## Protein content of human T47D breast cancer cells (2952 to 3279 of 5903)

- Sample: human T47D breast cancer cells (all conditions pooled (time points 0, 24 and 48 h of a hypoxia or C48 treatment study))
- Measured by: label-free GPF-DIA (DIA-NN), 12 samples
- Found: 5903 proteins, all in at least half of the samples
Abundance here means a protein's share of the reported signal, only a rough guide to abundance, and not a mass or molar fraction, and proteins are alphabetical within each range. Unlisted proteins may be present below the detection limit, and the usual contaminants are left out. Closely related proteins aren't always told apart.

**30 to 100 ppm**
- AARS2 Alanine--tRNA ligase, mitochondrial
- ABI1 Abl interactor 1
- ACTG2 Actin, gamma-enteric smooth muscle
- ACTR10 Actin-related protein 10
- ACYP1 Acylphosphatase-1
- AFG2A ATPase family gene 2 protein homolog A
- AHCTF1 Protein ELYS
- AIF1L Allograft inflammatory factor 1-like
- ANAPC7 Anaphase-promoting complex subunit 7
- ANKRD17 Ankyrin repeat domain-containing protein 17
- APH1A Gamma-secretase subunit APH-1A
- ARFGAP1 ADP-ribosylation factor GTPase-activating protein 1
- ARID2 AT-rich interactive domain-containing protein 2
- ARMC10 Armadillo repeat-containing protein 10
- AS3MT Arsenite methyltransferase
- ASB6 Ankyrin repeat and SOCS box protein 6
- ASPSCR1 Tether containing UBX domain for GLUT4
- ATAD2 ATPase family AAA domain-containing protein 2
- ATG7 Ubiquitin-like modifier-activating enzyme ATG7
- ATP1B1 Sodium/potassium-transporting ATPase subunit beta-1
- ATP6AP2 Renin receptor
- ATXN2 Ataxin-2
- AVL9 Late secretory pathway protein AVL9 homolog
- B4GAT1 Beta-1,4-glucuronyltransferase 1
- BABAM1 BRISC and BRCA1-A complex member 1
- BAZ1A Bromodomain adjacent to zinc finger domain protein 1A
- BCAR1 Breast cancer anti-estrogen resistance protein 1
- BCL7C B-cell CLL/lymphoma 7 protein family member C
- BRAT1 Integrator complex assembly factor BRAT1
- BRK1 Protein BRICK1
- BUD13 BUD13 homolog
- CBX8 Chromobox protein homolog 8
- CCDC25 Coiled-coil domain-containing protein 25
- CCM2 Cerebral cavernous malformations 2 protein
- CDK5 Cyclin-dependent kinase 5
- CDKAL1 Threonylcarbamoyladenosine tRNA methylthiotransferase
- CHMP5 Charged multivesicular body protein 5
- CHTOP Chromatin target of PRMT1 protein
- CLEC2B C-type lectin domain family 2 member B
- CLP1 Polyribonucleotide 5'-hydroxyl-kinase Clp1
- CNNM4 Metal transporter CNNM4
- COG7 Conserved oligomeric Golgi complex subunit 7
- COG8 Conserved oligomeric Golgi complex subunit 8
- COMMD3 COMM domain-containing protein 3
- COMMD7 COMM domain-containing protein 7
- COMTD1 Catechol O-methyltransferase domain-containing protein 1
- COPS7A COP9 signalosome complex subunit 7a
- COQ3 Ubiquinone biosynthesis O-methyltransferase, mitochondrial
- COQ5 2-methoxy-6-polyprenyl-1,4-benzoquinol methylase, mitochondrial
- COX6B1 Cytochrome c oxidase subunit 6B1
- CREBBP CREB-binding protein
- CTSA Lysosomal protective protein
- CXorf38 Uncharacterized protein CXorf38
- CYB561 Transmembrane ascorbate-dependent reductase CYB561
- DCAF13 DDB1- and CUL4-associated factor 13
- DDX54 ATP-dependent RNA helicase DDX54
- DHRS13 Dehydrogenase/reductase SDR family member 13
- DIMT1 Dimethyladenosine transferase
- DNAJC21 DnaJ homolog subfamily C member 21
- ECE1 Endothelin-converting enzyme 1
- EEFSEC Selenocysteine-specific elongation factor
- EFHD2 EF-hand domain-containing protein D2
- EIF2AK2 Interferon-induced, double-stranded RNA-activated protein kinase
- ELMOD2 ELMO domain-containing protein 2
- ELOVL5 Very long chain fatty acid elongase 5
- ELP2 Elongator complex protein 2
- ELP6 Elongator complex protein 6
- EXOC6 Exocyst complex component 6
- EXOC8 Exocyst complex component 8
- EXOSC1 Exosome complex component CSL4
- EXOSC3 Exosome complex component RRP40
- FAR1 Fatty acyl-CoA reductase 1
- FIBP Acidic fibroblast growth factor intracellular-binding protein
- FKBP9 Peptidyl-prolyl cis-trans isomerase FKBP9
- FN3K Fructosamine-3-kinase
- FNBP4 Formin-binding protein 4
- FRG1 Protein FRG1
- FTO Alpha-ketoglutarate-dependent dioxygenase FTO
- FXR2 RNA-binding protein FXR2
- FYCO1 FYVE and coiled-coil domain-containing protein 1
- GABARAPL2 Gamma-aminobutyric acid receptor-associated protein-like 2
- GATAD2A Transcriptional repressor p66-alpha
- GATAD2B Transcriptional repressor p66-beta
- GBE1 1,4-alpha-glucan-branching enzyme
- GEMIN4 Gem-associated protein 4
- GINS2 DNA replication complex GINS protein PSF2
- GINS4 DNA replication complex GINS protein SLD5
- GOLGA1 Golgin subfamily A member 1
- GOLGA7 Golgin subfamily A member 7
- GOLM2 Protein GOLM2
- GOPC Golgi-associated PDZ and coiled-coil motif-containing protein
- GPN1 GPN-loop GTPase 1
- GPX4 Phospholipid hydroperoxide glutathione peroxidase GPX4
- GPX8 Probable glutathione peroxidase 8
- GRK2 Beta-adrenergic receptor kinase 1
- GTF3C3 General transcription factor 3C polypeptide 3
- GTF3C5 General transcription factor 3C polypeptide 5
- GTPBP1 GTP-binding protein 1
- HACD2 Very-long-chain (3R)-3-hydroxyacyl-CoA dehydratase 2
- HDHD3 Haloacid dehalogenase-like hydrolase domain-containing protein 3
- HEBP2 Heme-binding protein 2
- HELLS Lymphoid-specific helicase
- HNRNPH2 Heterogeneous nuclear ribonucleoprotein H2
- HNRNPLL Heterogeneous nuclear ribonucleoprotein L-like
- HS2ST1 Heparan sulfate 2-O-sulfotransferase 1
- HSF1 Heat shock factor protein 1
- HTT Huntingtin
- IGBP1 Immunoglobulin-binding protein 1
- IL18 Interleukin-18
- INTS4 Integrator complex subunit 4
- IRF2BP2 Interferon regulatory factor 2-binding protein 2
- IRF2BPL Probable E3 ubiquitin-protein ligase IRF2BPL
- ISCU Iron-sulfur cluster assembly enzyme ISCU
- ISY1 Pre-mRNA-splicing factor ISY1 homolog
- ITGA2 Integrin alpha-2
- IVNS1ABP Influenza virus NS1A-binding protein
- IWS1 Protein IWS1 homolog
- KDELR1 ER lumen protein-retaining receptor 1
- KIF1C Kinesin-like protein KIF1C
- KIF20B Kinesin-like protein KIF20B
- KIF22 Kinesin-like protein KIF22
- KIF4A Chromosome-associated kinesin KIF4A
- KNOP1 Lysine-rich nucleolar protein 1
- LAMB2 Laminin subunit beta-2
- LMAN2L VIP36-like protein
- LSM14B Protein LSM14 homolog B
- LTN1 E3 ubiquitin-protein ligase listerin
- LUC7L Putative RNA-binding protein Luc7-like 1
- LYPLAL1 Lysophospholipase-like protein 1
- MAD1L1 Mitotic spindle assembly checkpoint protein MAD1
- MAEA E3 ubiquitin-protein transferase MAEA
- MAN1B1 Endoplasmic reticulum mannosyl-oligosaccharide 1,2-alpha-mannosidase
- MAP1LC3B2/MAP1LC3B Microtubule-associated protein 1 light chain 3 beta 2
- MAP2K6 Dual specificity mitogen-activated protein kinase kinase 6
- MAP3K4 Mitogen-activated protein kinase kinase kinase 4
- MAP7 Ensconsin
- MARK2 Serine/threonine-protein kinase MARK2
- MBD3 Methyl-CpG-binding domain protein 3
- MDN1 Midasin
- MED20 Mediator of RNA polymerase II transcription subunit 20
- MFSD3 Major facilitator superfamily domain-containing protein 3
- MIA2 Melanoma inhibitory activity protein 2
- MIF4GD MIF4G domain-containing protein
- MIPEP Mitochondrial intermediate peptidase
- MLYCD Malonyl-CoA decarboxylase, mitochondrial
- MOCS3 Adenylyltransferase and sulfurtransferase MOCS3
- MORF4L2 Mortality factor 4-like protein 2
- MOV10 Helicase MOV-10
- MRPS10 Small ribosomal subunit protein uS10m
- MRPS15 Small ribosomal subunit protein uS15m
- MRPS30 Large ribosomal subunit protein mL65
- MRPS33 Small ribosomal subunit protein mS33
- MTARC2 Mitochondrial amidoxime reducing component 2
- MTHFD1L Monofunctional C1-tetrahydrofolate synthase, mitochondrial
- MYH14 Myosin-14
- NAGLU Alpha-N-acetylglucosaminidase
- NBEAL2 Neurobeachin-like protein 2
- NDUFA12 NADH dehydrogenase [ubiquinone] 1 alpha subcomplex subunit 12
- NDUFAF7 Protein arginine methyltransferase NDUFAF7, mitochondrial
- NEMF Ribosome quality control complex subunit NEMF
- NFIA Nuclear factor 1 A-type
- NFKB2 Nuclear factor NF-kappa-B p100 subunit
- NFYC Nuclear transcription factor Y subunit gamma
- NHERF2 Na(+)/H(+) exchange regulatory cofactor NHE-RF2
- NHSL3 NHS-like protein 3
- NIPBL Nipped-B-like protein
- NIPSNAP3A Protein NipSnap homolog 3A
- NME6 Nucleoside diphosphate kinase 6
- NOL9 Polynucleotide 5'-hydroxyl-kinase NOL9
- NOSIP Nitric oxide synthase-interacting protein
- NQO1 NAD(P)H dehydrogenase [quinone] 1
- NR2C2AP Nuclear receptor 2C2-associated protein
- NRBP1 Nuclear receptor-binding protein
- NSL1 Kinetochore-associated protein NSL1 homolog
- NSUN5 28S rRNA (cytosine-C(5))-methyltransferase
- NT5C3B 7-methylguanosine phosphate-specific 5'-nucleotidase
- NUDT1 Oxidized purine nucleoside triphosphate hydrolase
- NUDT16L1 Tudor-interacting repair regulator protein
- NUP54 Nucleoporin p54
- ODR4 Protein odr-4 homolog
- OGFOD1 Prolyl 3-hydroxylase OGFOD1
- OGFR Opioid growth factor receptor
- OSGEP tRNA N6-adenosine threonylcarbamoyltransferase
- OXR1 Oxidation resistance protein 1
- P4HA2 Prolyl 4-hydroxylase subunit alpha-2
- PAK1IP1 p21-activated protein kinase-interacting protein 1
- PAK4 Serine/threonine-protein kinase PAK 4
- PAPSS2 Bifunctional 3'-phosphoadenosine 5'-phosphosulfate synthase 2
- PC Pyruvate carboxylase, mitochondrial
- PCBD1 Pterin-4-alpha-carbinolamine dehydratase
- PDF Peptide deformylase, mitochondrial
- PDPR Pyruvate dehydrogenase phosphatase regulatory subunit, mitochondrial
- PELO Protein pelota homolog
- PEPD Xaa-Pro dipeptidase
- PHF6 PHD finger protein 6
- PHYH Phytanoyl-CoA dioxygenase, peroxisomal
- PIP4K2B Phosphatidylinositol 5-phosphate 4-kinase type-2 beta
- PLIN2 Perilipin-2
- PLOD2 Procollagen-lysine,2-oxoglutarate 5-dioxygenase 2
- PLP2 Proteolipid protein 2
- PNO1 RNA-binding protein PNO1
- POLA2 DNA polymerase alpha subunit B
- POLB DNA polymerase beta
- POLD3 DNA polymerase delta subunit 3
- POLR2F DNA-directed RNA polymerases I, II, and III subunit RPABC2
- POLRMT DNA-directed RNA polymerase, mitochondrial
- PPP1R21 Protein phosphatase 1 regulatory subunit 21
- PPP1R9B Neurabin-2
- PPP4R1 Serine/threonine-protein phosphatase 4 regulatory subunit 1
- PPWD1 Peptidylprolyl isomerase domain and WD repeat-containing protein 1
- PRIM2 DNA primase large subunit
- PXK PX domain-containing protein kinase-like protein
- PYCARD Apoptosis-associated speck-like protein containing a CARD
- PYGL Glycogen phosphorylase, liver form
- RAB27A Ras-related protein Rab-27A
- RAB34 Ras-related protein Rab-34
- RAB8B Ras-related protein Rab-8B
- RABAC1 Prenylated Rab acceptor protein 1
- RAF1 RAF proto-oncogene serine/threonine-protein kinase
- RANBP9 Ran-binding protein 9
- RAP1GDS1 Rap1 GTPase-GDP dissociation stimulator 1
- RAP2C Ras-related protein Rap-2c
- RBM24 RNA-binding protein 24
- RBM27 RNA-binding protein 27
- RBM47 RNA-binding protein 47
- RCL1 RNA 3'-terminal phosphate cyclase-like protein
- RDH13 Retinol dehydrogenase 13
- RHBDD2 Rhomboid domain-containing protein 2
- RIOX1 Ribosomal oxygenase 1
- RIPOR1 Rho family-interacting cell polarization regulator 1
- RPAP3 RNA polymerase II-associated protein 3
- RPP14 Ribonuclease P protein subunit p14
- RPS6KB1 Ribosomal protein S6 kinase beta-1
- RRAGC Ras-related GTP-binding protein C
- RRP7A Ribosomal RNA-processing protein 7 homolog A
- RRP8 Ribosomal RNA-processing protein 8
- RSRC2 Arginine/serine-rich coiled-coil protein 2
- SAAL1 Protein SAAL1
- SCAF4 SR-related and CTD-associated factor 4
- SCARB1 Scavenger receptor class B member 1
- SCO2 Protein SCO2 homolog, mitochondrial
- SCRN2 Secernin-2
- SDHD Succinate dehydrogenase [ubiquinone] cytochrome b small subunit, mitochondrial
- SENP3 Sentrin-specific protease 3
- SEPTIN6 Septin-6
- SF3B4 Splicing factor 3B subunit 4
- SH3GLB1 Endophilin-B1
- SIGMAR1 Sigma non-opioid intracellular receptor 1
- SLC1A4 Neutral amino acid transporter A
- SLC35E1 Solute carrier family 35 member E1
- SMAP Small acidic protein
- SMARCC1 SWI/SNF complex subunit SMARCC1
- SMYD2 N-lysine methyltransferase SMYD2
- SNUPN Snurportin-1
- SNX17 Sorting nexin-17
- SNX27 Sorting nexin-27
- SNX8 Sorting nexin-8
- SPAG7 Sperm-associated antigen 7
- SPOUT1 28S rRNA (uridine-N(3))-methyltransferase
- SRSF4 Serine/arginine-rich splicing factor 4
- STAG2 Cohesin subunit SA-2
- STAMBP STAM-binding protein
- STAT2 Signal transducer and activator of transcription 2
- STIM1 Stromal interaction molecule 1
- STRIP1 Striatin-interacting protein 1
- STRN3 Striatin-3
- SUGP2 SURP and G-patch domain-containing protein 2
- TAB1 TGF-beta-activated kinase 1 and MAP3K7-binding protein 1
- TACO1 Translational activator of cytochrome c oxidase 1
- TAP2 Antigen peptide transporter 2
- TARS2 Threonine--tRNA ligase, mitochondrial
- TBC1D10B TBC1 domain family member 10B
- TBCC Tubulin-specific chaperone C
- TBL2 Transducin beta-like protein 2
- TCEAL3 Transcription elongation factor A protein-like 3
- TERF2 Telomeric repeat-binding factor 2
- THOC2 THO complex subunit 2
- THOC6 THO complex subunit 6
- TMED8 Protein TMED8
- TMEM179B Transmembrane protein 179B
- TMEM214 Transmembrane protein 214
- TMEM263 Transmembrane protein 263
- TMEM63A Mechanosensitive cation channel TMEM63A
- TPX2 Targeting protein for Xklp2
- TRA2A Transformer-2 protein homolog alpha
- TRAPPC8 Trafficking protein particle complex subunit 8
- TRIM65 E3 ubiquitin-protein ligase TRIM65
- TRMT5 tRNA (guanine(37)-N(1))-methyltransferase
- TSPAN15 Tetraspanin-15
- TTC39B Tetratricopeptide repeat protein 39B
- TTI2 TELO2-interacting protein 2
- TUBB3 Tubulin beta-3 chain
- TUT1 Speckle targeted PIP5K1A-regulated poly(A) polymerase
- TYMS Thymidylate synthase
- UBAC2 Ubiquitin-associated domain-containing protein 2
- UBAP2 Ubiquitin-associated protein 2
- UBE4B Ubiquitin conjugation factor E4 B
- UBLCP1 Ubiquitin-like domain-containing CTD phosphatase 1
- UBXN4 UBX domain-containing protein 4
- USP13 Ubiquitin carboxyl-terminal hydrolase 13
- USP24 Ubiquitin carboxyl-terminal hydrolase 24
- UTP3 Something about silencing protein 10
- UTP4 U3 small nucleolar RNA-associated protein 4 homolog
- VCPIP1 Deubiquitinating protein VCPIP1
- VPS13C Intermembrane lipid transfer protein VPS13C
- VPS37C Vacuolar protein sorting-associated protein 37C
- VWA8 von Willebrand factor A domain-containing protein 8
- WAPL Wings apart-like protein homolog
- WASHC3 WASH complex subunit 3
- WASHC4 WASH complex subunit 4
- WDR11 WD repeat-containing protein 11
- WDR36 WD repeat-containing protein 36
- WDR74 WD repeat-containing protein 74
- WIPI2 WD repeat domain phosphoinositide-interacting protein 2
- XRCC4 DNA repair protein XRCC4
- YTHDC2 3'-5' RNA helicase YTHDC2
- YTHDF1 YTH domain-containing family protein 1
- ZC3H11A Zinc finger CCCH domain-containing protein 11A
- ZC3H18 Zinc finger CCCH domain-containing protein 18
- ZFYVE19 Abscission/NoCut checkpoint regulator
- ZMAT2 Zinc finger matrin-type protein 2
- ZMYND8 MYND-type zinc finger-containing chromatin reader ZMYND8
- ZNF593 Zinc finger protein 593
- ZNF598 E3 ubiquitin-protein ligase ZNF598
- ZNF638 Zinc finger protein 638
- ZNF718 Zinc finger protein 718
- ZWINT Outer kinetochore KNL1 complex subunit ZWINT
- ZYX Zyxin